**Arabidopsis thaliana NSF, Vesicle-fusing ATPase**

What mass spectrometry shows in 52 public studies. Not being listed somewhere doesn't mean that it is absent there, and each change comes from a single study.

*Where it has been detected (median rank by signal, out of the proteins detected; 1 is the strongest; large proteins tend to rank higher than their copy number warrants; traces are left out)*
- leaf epidermis (Arabidopsis thaliana with Fusarium graminearum)	rank 360 of 3600 (1 study)
- leaf epidermis	rank 400 of 3700 (1 study)
- mature pollen	rank 570 of 3700 (1 study)
- leaf trichomes	rank 360 of 940 (1 study)
- root	rank 900 of 5700 (6 studies, 730 to 1900)
- rosette	rank 790 of 3100 (4 studies, 430 to 1700)
- seed	rank 1500 of 7800 (1 study)
- seedling	rank 1200 of 4500 (16 studies, middle half 750 to 1800)
- cultured cells	rank 1400 of 5100 (2 studies, 1200 to 1500)
- cell suspension culture	rank 1400 of 4800 (1 study)
- whole plant	rank 1500 of 4600 (5 studies, 1100 to 3700)
- shoot	rank 1500 of 4400 (5 studies, 1300 to 2100)
- leaf	rank 1200 of 3000 (7 studies, 790 to 1900)
- dry seed	rank 1500 of 2800 (1 study)

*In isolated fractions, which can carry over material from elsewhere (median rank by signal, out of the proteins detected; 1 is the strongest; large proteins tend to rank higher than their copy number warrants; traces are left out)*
- root, plasma membrane	rank 130 of 4800 (1 study)
- inflorescence, nuclei-enriched extract	rank 230 of 3200 (1 study)
- leaf, membranes	rank 350 of 2600 (1 study)
- cultured cells, clathrin-coated vesicles	rank 440 of 3400 (1 study)
- seed, polysomes	rank 1300 of 5300 (1 study)
- seed, monosomes	rank 1600 of 6300 (1 study)

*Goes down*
- Cvi-0 vs Col-0, imbibed seeds, monosomal fraction — seeds of Arabidopsis thaliana accession Cvi-0 vs seeds of Arabidopsis thaliana accession Col-0 — 3.2× (n=3)
- Cvi-0 vs Col-0, imbibed seeds, polysomal fraction — seeds of Arabidopsis thaliana accession Cvi-0 vs seeds of Arabidopsis thaliana accession Col-0 — 1.9× (n=3)

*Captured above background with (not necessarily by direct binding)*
- YFP-RH3 pull-down vs untransformed control, Pst DC3000 hrcC- inoculated — anti-GFP pull-downs from leaves of adult Arabidopsis thaliana plants inoculated with Pseudomonas syringae pv. tomato DC3000 hrcC- — 3.3× (n=3)
- SWP73B-YFP pull-down vs YFP-only control — anti-GFP pull-downs from three-week-old Arabidopsis thaliana plants — 3× (n=6)

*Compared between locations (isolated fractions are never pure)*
- purified trichomes vs trichome-depleted leaf — Arabidopsis thaliana — 5.8× higher (n=4)